Human HEK293 control cells: 10 mM N-methyl-arginine versus vehicle

HEK293 cells carrying a control CRISPR guide (sgTomato) were treated for 20-24 hours with 10 mM N-methyl-arginine or with PBS vehicle, in medium with dialyzed serum. N-methyl-arginine is an arginine analogue that competes with lysine and arginine for cationic amino acid transporters. Polar metabolites were measured by HILIC LC-MS.

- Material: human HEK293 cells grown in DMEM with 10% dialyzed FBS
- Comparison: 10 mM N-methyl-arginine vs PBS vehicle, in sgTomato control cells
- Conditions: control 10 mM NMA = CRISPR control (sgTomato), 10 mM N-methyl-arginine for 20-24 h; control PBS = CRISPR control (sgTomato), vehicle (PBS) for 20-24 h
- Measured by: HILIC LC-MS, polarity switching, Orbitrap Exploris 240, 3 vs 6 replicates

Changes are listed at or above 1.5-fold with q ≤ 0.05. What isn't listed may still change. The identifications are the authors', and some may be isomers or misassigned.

Of 177 compounds compared, 5 were higher and 9 lower in “control 10 mM NMA” than in “control PBS”.

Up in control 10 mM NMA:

| Molecule | Fold | Same direction in |
| --- | --- | --- |
| 4-Guanidinobutanoic acid | 3.7x | 3/3 |
| Glycerophosphocholine | 2.2x | 3/3 |
| 3-Sulfinoalanine | 2x | 3/3 |
| Dimethylarginine | 1.8x | 3/3 |
| 1-Methylnicotinamide | 1.7x | 3/3 |

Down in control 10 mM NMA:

| Molecule | Fold | Same direction in |
| --- | --- | --- |
| 2-Aminoadipic acid | 9.2x | 3/3 |
| Guanidinoacetic acid | 5.5x | 3/3 |
| Lysine | 4.7x | 3/3 |
| Arginine | 3.7x | 3/3 |
| Saccharopine | 3.5x | 3/3 |
| Imidazoleacetic acid | 2.1x | 3/3 |
| GABA | 2x | 3/3 |
| N-Acetylputrescine | 1.7x | 3/3 |
| Phosphocreatine | 1.5x | 3/3 |

2-Aminoadipate drops about 9-fold, and lysine, saccharopine, arginine and guanidinoacetate also fall, consistent with reduced uptake of the two basic amino acids. Phosphocreatine falls modestly, in line with less guanidinoacetate, the precursor of creatine. 4-Guanidinobutanoate, trimethyllysine, acetyllysine and dimethylarginine rise.